## ECM1, Shuttling pre-60S factor ECM1 in Saccharomyces cerevisiae

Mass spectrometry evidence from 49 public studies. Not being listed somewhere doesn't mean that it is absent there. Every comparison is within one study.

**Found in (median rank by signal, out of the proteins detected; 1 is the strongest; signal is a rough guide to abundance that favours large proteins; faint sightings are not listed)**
• cultured cells; no. 1400 of 3500 (44 studies, middle half 990 to 1700)

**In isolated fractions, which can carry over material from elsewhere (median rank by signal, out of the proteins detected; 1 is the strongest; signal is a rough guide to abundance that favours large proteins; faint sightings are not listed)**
• cultured cells, 78,000 g pellet; no. 540 of 2800 (1 study)
• cultured cells, crude membranes; no. 830 of 3500 (1 study)
• cultured cells, insoluble fraction; no. 820 of 2800 (1 study)

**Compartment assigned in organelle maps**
• nucleus; yeast cells

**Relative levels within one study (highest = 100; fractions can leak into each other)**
• fractions of cultured cells: crude membranes 100, whole 57, ER membranes, Rtn1 immunoisolation 13, carbonate-washed membranes 3
• fractions of cultured cells: 30 kDa filter retentate 100, 100 kDa filter retentate 60, 50 kDa filter retentate 43
• fractions of cultured cells: 78,000 g pellet 100, cytosol 43, 6,000 g pellet 35, 24,000 g pellet 34, down to 12,000 g pellet 23

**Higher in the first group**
• Saccharomyces cerevisiae cells; 30 min recovery vs YPE growth, wild type: 1.9× (n=3)
• Saccharomyces cerevisiae cells; 2 h recovery vs YPE growth, wild type: 2.6× (n=3)
• whole cells of Saccharomyces cerevisiae strain BY4741; oleate vs glucose as carbon source: 1.5× (n=4)
• haploid Saccharomyces cerevisiae cells grown in SCD medium; prior heat shock vs no heat shock, 1 h glucose starvation: 1.8× (n=4)

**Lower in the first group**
• wild-type Saccharomyces cerevisiae cells grown in SCD medium; tunicamycin (4 h) vs untreated: 4.1× (n=4)
• wild-type Saccharomyces cerevisiae cells grown in SCD medium; tunicamycin (4 h) vs untreated, in rpn4 deletion cells: 2.5× (n=4)
• Saccharomyces cerevisiae chemostat cultures at dilution rate 0.2 per hour; nitrogen limitation (C/N 30) vs carbon limitation: 1.5× (n=2)
• Saccharomyces cerevisiae chemostat cultures at dilution rate 0.2 per hour; nitrogen limitation (C/N 50) vs carbon limitation: 1.7× (n=2)
• Saccharomyces cerevisiae cells grown in synthetic complete glucose medium; ups1Δ vs wild type: 1.6× (n=4)
• Saccharomyces cerevisiae cells; 42 °C for 60 min vs 25 °C, Hsf1-depleted Msn2/4-deleted cells: 2.6× (n=3)
• whole-cell homogenate of Saccharomyces cerevisiae (strain SSY122) cells grown in SCD medium; 8 mM DTT (2 h) vs untreated: 1.5× (n=3)
• whole-cell homogenate of Saccharomyces cerevisiae (strain SSY122) cells grown in SCD medium; 2 ug/ml tunicamycin (3 h) vs untreated: 2.1× (n=3)

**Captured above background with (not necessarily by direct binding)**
• TAP pull-downs from Saccharomyces cerevisiae BY4741 cells grown in YPD; Prp43-TAP pull-down vs untagged control pull-down: 4.2× (n=4)

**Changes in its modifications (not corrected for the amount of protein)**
• S39 phosphorylation (P39715): Saccharomyces cerevisiae cells grown in synthetic dextrose complete medium; rapamycin for 1 h vs untreated, in npr1 deletion cells: 1.7× lower (n=3)